Staphylococcus aureus SAUSA300_0114 (HTH-type transcriptional regulator SarS)

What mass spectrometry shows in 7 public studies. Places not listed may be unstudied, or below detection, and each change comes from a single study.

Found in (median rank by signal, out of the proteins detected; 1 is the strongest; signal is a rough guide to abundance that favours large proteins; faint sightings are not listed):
  cultured cells — #300 of 1400 (7 studies, 94 to 340)

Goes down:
  cells of Staphylococcus aureus USA300 LAC grown in TSB; 6 h vs 3 h of growth: 1.7-fold (n=4)
  cells of Staphylococcus aureus USA300 LAC grown in TSB; 16 h vs 3 h of growth: 1.7-fold (n=4)
  Staphylococcus aureus JE2 (MRSA) cultures grown on agar; growth in milk vs growth on BHI: 3.1-fold (n=5)
  Staphylococcus aureus JE2 (MRSA) cultures grown on agar; growth in milk vs growth on bovine serum: 2.6-fold (n=5)